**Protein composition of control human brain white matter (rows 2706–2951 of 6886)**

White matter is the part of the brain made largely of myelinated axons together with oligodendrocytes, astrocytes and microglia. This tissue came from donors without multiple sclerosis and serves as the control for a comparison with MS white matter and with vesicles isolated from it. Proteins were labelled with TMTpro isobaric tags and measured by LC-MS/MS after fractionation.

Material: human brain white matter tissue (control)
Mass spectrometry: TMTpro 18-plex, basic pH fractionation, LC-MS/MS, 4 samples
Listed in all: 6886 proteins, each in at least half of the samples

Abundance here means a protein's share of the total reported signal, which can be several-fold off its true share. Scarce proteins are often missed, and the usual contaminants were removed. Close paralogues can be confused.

| symbol | name | amount (ppm) |
| --- | --- | --- |
| TMED7 | Transmembrane emp24 domain-containing protein 7 | 69 |
| AGAP3 | Arf-GAP with GTPase, ANK repeat and PH domain-containing protein 3 | 69 |
| TCEA1 | Transcription elongation factor A protein 1 | 69 |
| KIF21B | Kinesin-like protein KIF21B | 69 |
| KATNAL1 | Katanin p60 ATPase-containing subunit A-like 1 | 69 |
| PRPF31 | Pre-mRNA-processing factor 31 | 69 |
| PLA2G6 | 85/88 kDa calcium-independent phospholipase A2 | 69 |
| EIF3I | Eukaryotic translation initiation factor 3 subunit I | 69 |
| SSR1 | Signal sequence receptor subunit alpha | 68 |
| RTN4IP1 | NAD(P)H oxidoreductase RTN4IP1, mitochondrial | 68 |
| CCDC91 | Coiled-coil domain-containing protein 91 | 68 |
| CDS2 | Phosphatidate cytidylyltransferase 2 | 68 |
| HPCAL1 | Hippocalcin-like protein 1 | 68 |
| CYP46A1 | Cholesterol 24-hydroxylase | 68 |
| GPAA1 | GPI-anchor transamidase component GPAA1 | 68 |
| UBQLN1 | Ubiquilin-1 | 68 |
| GRM2 | Metabotropic glutamate receptor 2 | 68 |
| SMARCA5 | SWI/SNF-related matrix-associated actin-dependent regulator of chromatin subfamily A member 5 | 68 |
| GRSF1 | G-rich sequence factor 1 | 68 |
| TNKS1BP1 | 182 kDa tankyrase-1-binding protein | 68 |
| DCTN6 | Dynactin subunit 6 | 68 |
| TRIM46 | Tripartite motif-containing protein 46 | 68 |
| SYNRG | Synergin gamma | 68 |
| PRKAA2 | 5'-AMP-activated protein kinase catalytic subunit alpha-2 | 68 |
| UBTF | Nucleolar transcription factor 1 | 68 |
| FOCAD | Focadhesin | 68 |
| SNX8 | Sorting nexin-8 | 68 |
| FRYL | Protein furry homolog-like | 67 |
| DHRS11 | Dehydrogenase/reductase SDR family member 11 | 67 |
| FBXO3 | F-box only protein 3 | 67 |
| EMD | Emerin | 67 |
| NLRX1 | NLR family member X1 | 67 |
| TSPAN15 | Tetraspanin-15 | 67 |
| MYO1B | Unconventional myosin-Ib | 67 |
| CHUK | Inhibitor of nuclear factor kappa-B kinase subunit alpha | 67 |
| PDPR | Pyruvate dehydrogenase phosphatase regulatory subunit, mitochondrial | 67 |
| NELL2 | Protein kinase C-binding protein NELL2 | 67 |
| GPCPD1 | Glycerophosphocholine phosphodiesterase GPCPD1 | 67 |
| MOB1B | MOB kinase activator 1B | 67 |
| MYDGF | Myeloid-derived growth factor | 67 |
| SEL1L | Protein sel-1 homolog 1 | 67 |
| IDE | Insulin-degrading enzyme | 67 |
| LRIG1 | Leucine-rich repeats and immunoglobulin-like domains protein 1 | 67 |
| DHRS7 | Dehydrogenase/reductase SDR family member 7 | 67 |
| PLXNC1 | Plexin-C1 | 67 |
| CACNB3 | Voltage-dependent L-type calcium channel subunit beta-3 | 67 |
| PXK | PX domain-containing protein kinase-like protein | 67 |
| INPP4B | Inositol polyphosphate 4-phosphatase type II | 67 |
| UGT8 | 2-hydroxyacylsphingosine 1-beta-galactosyltransferase | 67 |
| NEMF | Ribosome quality control complex subunit NEMF | 67 |
| TAOK3 | Serine/threonine-protein kinase TAO3 | 67 |
| FHIT | Bis(5'-adenosyl)-triphosphatase | 66 |
| BCAT1 | Branched-chain-amino-acid aminotransferase, cytosolic | 66 |
| RGS7BP | Regulator of G-protein signaling 7-binding protein | 66 |
| KHDRBS3 | KH domain-containing, RNA-binding, signal transduction-associated protein 3 | 66 |
| ACBD6 | Acyl-CoA-binding domain-containing protein 6 | 66 |
| RPL22 | 60S ribosomal protein L22 | 66 |
| CERT1 | Ceramide transfer protein | 66 |
| GBA | Glucosylceramidase | 66 |
| EHD4 | EH domain-containing protein 4 | 66 |
| CSNK1A1 | Casein kinase I isoform alpha | 66 |
| ZYX | Zyxin | 66 |
| COQ8A | Atypical kinase COQ8A, mitochondrial | 66 |
| MAP6D1 | MAP6 domain-containing protein 1 | 66 |
| NOVA2 | Neuro-oncological ventral antigen 2 | 66 |
| BAX | Apoptosis regulator BAX | 66 |
| SLC15A2 | Solute carrier family 15 member 2 | 66 |
| L2HGDH | L-2-hydroxyglutarate dehydrogenase, mitochondrial | 66 |
| LZIC | Protein LZIC | 66 |
| GSTT1 | Glutathione S-transferase theta-1 | 66 |
| DOCK7 | Dedicator of cytokinesis protein 7 | 66 |
| HOOK3 | Protein Hook homolog 3 | 66 |
| TUBB6 | Tubulin beta-6 chain | 66 |
| GFPT1 | Glutamine--fructose-6-phosphate aminotransferase [isomerizing] 1 | 66 |
| TM9SF2 | Transmembrane 9 superfamily member 2 | 66 |
| VPS8 | Vacuolar protein sorting-associated protein 8 homolog | 65 |
| PITPNM3 | Membrane-associated phosphatidylinositol transfer protein 3 | 65 |
| PRKAR1B | cAMP-dependent protein kinase type I-beta regulatory subunit | 65 |
| ZER1 | Protein zer-1 homolog | 65 |
| PDAP1 | 28 kDa heat- and acid-stable phosphoprotein | 65 |
| TRAPPC11 | Trafficking protein particle complex subunit 11 | 65 |
| DDX18 | ATP-dependent RNA helicase DDX18 | 65 |
| CHI3L1 | Chitinase-3-like protein 1 | 65 |
| TRIP11 | Thyroid receptor-interacting protein 11 | 65 |
| SDSL | Serine dehydratase-like | 65 |
| TRAPPC4 | Trafficking protein particle complex subunit 4 | 65 |
| F2 | Prothrombin | 65 |
| CBR3 | Carbonyl reductase [NADPH] 3 | 65 |
| EPDR1 | Mammalian ependymin-related protein 1 | 65 |
| SIRT5 | NAD-dependent protein deacylase sirtuin-5, mitochondrial | 65 |
| PTPRN | Receptor-type tyrosine-protein phosphatase-like N | 65 |
| RNF114 | E3 ubiquitin-protein ligase RNF114 | 65 |
| ASTN1 | Astrotactin-1 | 65 |
| APRT | Adenine phosphoribosyltransferase | 65 |
| NUCKS1 | Nuclear ubiquitous casein and cyclin-dependent kinase substrate 1 | 65 |
| NRDC | Nardilysin | 65 |
| BTF3 | Transcription factor BTF3 | 65 |
| PPP1R1B | Protein phosphatase 1 regulatory subunit 1B | 65 |
| DAGLA | Diacylglycerol lipase-alpha | 65 |
| DCAF7 | DDB1- and CUL4-associated factor 7 | 65 |
| SRP9 | Signal recognition particle 9 kDa protein | 65 |
| RPL27A | 60S ribosomal protein L27a | 65 |
| HRAS | GTPase HRas | 65 |
| AKR1C1 | Aldo-keto reductase family 1 member C1 | 64 |
| RPS5 | 40S ribosomal protein S5 | 64 |
| RBMXL1 | RNA binding motif protein, X-linked-like-1 | 64 |
| FNTA | Protein farnesyltransferase/geranylgeranyltransferase type-1 subunit alpha | 64 |
| PLG | Plasminogen | 64 |
| GNAI3 | Guanine nucleotide-binding protein G(i) subunit alpha-3 | 64 |
| ARHGEF1 | Rho guanine nucleotide exchange factor 1 | 64 |
| KPNA4 | Importin subunit alpha-3 | 64 |
| PALS1 | Protein PALS1 | 64 |
| LYPLAL1 | Lysophospholipase-like protein 1 | 64 |
| MTFR1L | Mitochondrial fission regulator 1-like | 64 |
| SUPT5H | Transcription elongation factor SPT5 | 64 |
| NUP214 | Nuclear pore complex protein Nup214 | 64 |
| DERL1 | Derlin | 64 |
| CORO2A | Coronin-2A | 64 |
| CHP1 | Calcineurin B homologous protein 1 | 64 |
| NCKAP1L | Nck-associated protein 1-like | 64 |
| IGSF1 | Immunoglobulin superfamily member 1 | 64 |
| TIMM9 | Mitochondrial import inner membrane translocase subunit Tim9 | 64 |
| NUDT3 | Diphosphoinositol polyphosphate phosphohydrolase 1 | 64 |
| CIAPIN1 | Anamorsin | 64 |
| ABHD12 | Lysophosphatidylserine lipase ABHD12 | 64 |
| RAD50 | DNA repair protein RAD50 | 64 |
| MAGI3 | Membrane-associated guanylate kinase, WW and PDZ domain-containing protein 3 | 64 |
| SNTB1 | Beta-1-syntrophin | 64 |
| SGSM1 | Small G protein-signaling modulator 1 | 64 |
| TP53BP1 | TP53-binding protein 1 | 64 |
| ADCY9 | Adenylate cyclase type 9 | 64 |
| CNOT4 | CCR4-NOT transcription complex subunit 4 | 64 |
| LSS | Lanosterol synthase | 63 |
| BCAM | Basal cell adhesion molecule | 63 |
| MAST1 | Microtubule-associated serine/threonine-protein kinase 1 | 63 |
| APBA1 | Amyloid-beta A4 precursor protein-binding family A member 1 | 63 |
| CLINT1 | Clathrin interactor 1 | 63 |
| TIAL1 | Nucleolysin TIAR | 63 |
| C9 | Complement component C9 | 63 |
| RCN1 | Reticulocalbin-1 | 63 |
| CHCHD6 | MICOS complex subunit MIC25 | 63 |
| SHMT1 | Serine hydroxymethyltransferase, cytosolic | 63 |
| REPS1 | RalBP1-associated Eps domain-containing protein 1 | 63 |
| PDE1B | Dual specificity calcium/calmodulin-dependent 3',5'-cyclic nucleotide phosphodiesterase 1B | 63 |
| ADGRL3 | Adhesion G protein-coupled receptor L3 | 63 |
| COX7A1 | Cytochrome c oxidase subunit 7A1, mitochondrial | 63 |
| CHM | Rab proteins geranylgeranyltransferase component A 1 | 63 |
| ADGRB2 | Adhesion G protein-coupled receptor B2 | 63 |
| USP4 | Ubiquitin carboxyl-terminal hydrolase 4 | 63 |
| USP25 | Ubiquitin carboxyl-terminal hydrolase 25 | 63 |
| HEATR5B | HEAT repeat-containing protein 5B | 63 |
| RPS23 | Small ribosomal subunit protein uS12 | 63 |
| TATDN1 | Deoxyribonuclease TATDN1 | 63 |
| PGGT1B | Geranylgeranyl transferase type-1 subunit beta | 63 |
| RALB | Ras-related protein Ral-B | 63 |
| NRAS | GTPase NRas | 63 |
| PAK3 | Serine/threonine-protein kinase PAK 3 | 63 |
| DUT | Deoxyuridine 5'-triphosphate nucleotidohydrolase, mitochondrial | 63 |
| SMCHD1 | Structural maintenance of chromosomes flexible hinge domain-containing protein 1 | 63 |
| NAGK | N-acetyl-D-glucosamine kinase | 63 |
| DNAJC7 | DnaJ homolog subfamily C member 7 | 63 |
| WASH2P | WAS protein family homolog 2 | 63 |
| ATP2C1 | Calcium-transporting ATPase type 2C member 1 | 62 |
| CAB39L | Calcium-binding protein 39-like | 62 |
| USP8 | Ubiquitin carboxyl-terminal hydrolase 8 | 62 |
| OCRL | Inositol polyphosphate 5-phosphatase OCRL | 62 |
| RBSN | Rabenosyn-5 | 62 |
| OSGEP | tRNA N6-adenosine threonylcarbamoyltransferase | 62 |
| FAM171A2 | Protein FAM171A2 | 62 |
| ATP8A2 | Phospholipid-transporting ATPase IB | 62 |
| ITGB2 | Integrin beta-2 | 62 |
| CPEB3 | Cytoplasmic polyadenylation element-binding protein 3 | 62 |
| AP3S1 | AP-3 complex subunit sigma-1 | 62 |
| HYCC2 | Hyccin 2 | 62 |
| GLRX | Glutaredoxin-1 | 62 |
| CRABP1 | Cellular retinoic acid-binding protein 1 | 62 |
| RDH13 | Retinol dehydrogenase 13 | 62 |
| CAVIN1 | Caveolae-associated protein 1 | 62 |
| NUDT16 | U8 snoRNA-decapping enzyme | 62 |
| FAM98B | Protein FAM98B | 62 |
| PTDSS2 | Phosphatidylserine synthase 2 | 62 |
| TTPAL | Alpha-tocopherol transfer protein-like | 62 |
| DNAJC19 | Mitochondrial import inner membrane translocase subunit TIM14 | 62 |
| NRBP2 | Nuclear receptor-binding protein 2 | 62 |
| CPNE8 | Copine-8 | 62 |
| CLDN11 | Claudin-11 | 61 |
| RPL24 | Large ribosomal subunit protein eL24 | 61 |
| RPRD1B | Regulation of nuclear pre-mRNA domain-containing protein 1B | 61 |
| USP11 | Ubiquitin carboxyl-terminal hydrolase 11 | 61 |
| HERC2 | E3 ubiquitin-protein ligase HERC2 | 61 |
| PANK2 | Pantothenate kinase 2, mitochondrial | 61 |
| DYNLT3 | Dynein light chain Tctex-type 3 | 61 |
| CHMP5 | Charged multivesicular body protein 5 | 61 |
| GOLGB1 | Golgin subfamily B member 1 | 61 |
| PRODH | Proline dehydrogenase 1, mitochondrial | 61 |
| TTLL12 | Tubulin--tyrosine ligase-like protein 12 | 61 |
| GGA1 | ADP-ribosylation factor-binding protein GGA1 | 61 |
| ARHGDIB | Rho GDP-dissociation inhibitor 2 | 61 |
| MCTP1 | Multiple C2 and transmembrane domain-containing protein 1 | 61 |
| LRPAP1 | Alpha-2-macroglobulin receptor-associated protein | 61 |
| PIGS | GPI-anchor transamidase component PIGS | 61 |
| RRAS2 | Ras-related protein R-Ras2 | 61 |
| HEXB | Beta-hexosaminidase subunit beta | 61 |
| POMGNT2 | Protein O-linked-mannose beta-1,4-N-acetylglucosaminyltransferase 2 | 61 |
| DLGAP4 | Disks large-associated protein 4 | 61 |
| ADRM1 | Proteasomal ubiquitin receptor ADRM1 | 60 |
| RPS10 | Small ribosomal subunit protein eS10 | 60 |
| CORO1B | Coronin-1B | 60 |
| SRM | Spermidine synthase | 60 |
| LGALSL | Galectin-related protein | 60 |
| CA14 | Carbonic anhydrase 14 | 60 |
| ARHGAP39 | Rho GTPase-activating protein 39 | 60 |
| MOSPD2 | Motile sperm domain-containing protein 2 | 60 |
| LIN7C | Protein lin-7 homolog C | 60 |
| CDK16 | Cyclin-dependent kinase 16 | 60 |
| RAB4A | Ras-related protein Rab-4A | 60 |
| NEO1 | Neogenin | 60 |
| NGLY1 | N-glycanase 1 | 60 |
| AIMP2 | Aminoacyl tRNA synthase complex-interacting multifunctional protein 2 | 60 |
| CLVS2 | Clavesin-2 | 60 |
| TMOD3 | Tropomodulin-3 | 60 |
| ABCB1 | ATP-dependent translocase ABCB1 | 60 |
| MAIP1 | m-AAA protease-interacting protein 1, mitochondrial | 60 |
| EMC7 | Endoplasmic reticulum membrane protein complex subunit 7 | 60 |
| SSR4 | Translocon-associated protein subunit delta | 60 |
| VPS36 | Vacuolar protein-sorting-associated protein 36 | 60 |
| ATG16L1 | Autophagy-related protein 16-1 | 60 |
| EGLN1 | Egl nine homolog 1 | 60 |
| AACS | Acetoacetyl-CoA synthetase | 60 |
| TUBGCP3 | Gamma-tubulin complex component 3 | 60 |
| A0A0J9YY99 | Ig-like domain-containing protein | 59 |
| ACAP2 | Arf-GAP with coiled-coil, ANK repeat and PH domain-containing protein 2 | 59 |
| MRE11 | Double-strand break repair protein MRE11 | 59 |
| ENSA | Alpha-endosulfine | 59 |
| UPF2 | Regulator of nonsense transcripts 2 | 59 |
| TACO1 | Translational activator of cytochrome c oxidase 1 | 59 |
| LUZP1 | Leucine zipper protein 1 | 59 |
| PIGT | GPI transamidase component PIG-T | 59 |
| RPL35 | Large ribosomal subunit protein uL29 | 59 |
| NPEPL1 | Probable aminopeptidase NPEPL1 | 59 |
| ZBTB20 | Zinc finger and BTB domain-containing protein 20 | 59 |
| PTPRC | Receptor-type tyrosine-protein phosphatase C | 59 |
| ATP13A1 | Endoplasmic reticulum transmembrane helix translocase | 59 |
| PDCD10 | Programmed cell death protein 10 | 59 |
| UQCC2 | Mitochondrial nucleoid factor 1 | 59 |
| EDC4 | Enhancer of mRNA-decapping protein 4 | 59 |